Title: Predicted protein (LOC123443703) in Hordeum vulgare

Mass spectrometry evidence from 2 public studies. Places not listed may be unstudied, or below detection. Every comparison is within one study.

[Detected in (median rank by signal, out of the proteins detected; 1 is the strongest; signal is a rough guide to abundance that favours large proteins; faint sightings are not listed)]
root [no. 1000 of 1900 (1 study)]
shoot [no. 970 of 1800 (1 study)]
root tip [no. 2200 of 3900 (1 study)]